Title: Pyridine nucleotides in Staphylococcus aureus nos mutant versus wild type

Staphylococcus aureus carries a bacterial nitric oxide synthase (saNOS, encoded by nos) that makes nitric oxide from L-arginine. This NO has been linked to respiration and to reactive oxygen species. Wild-type and nos mutant cells were grown for 4 hours in tryptic soy broth lacking dextrose. Their NAD(P)(H) pools were then measured by targeted LC-MS/MS.

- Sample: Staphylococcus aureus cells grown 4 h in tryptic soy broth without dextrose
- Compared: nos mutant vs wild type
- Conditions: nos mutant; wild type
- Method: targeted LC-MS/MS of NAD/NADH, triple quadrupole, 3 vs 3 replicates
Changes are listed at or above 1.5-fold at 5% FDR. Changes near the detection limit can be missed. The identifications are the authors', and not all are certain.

Of 5 compounds compared, none was higher and 1 lower in “nos mutant” than in “wild type”.

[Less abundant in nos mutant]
- NADH; 2.4×, q=0.05

NADH passed the test, lower without saNOS.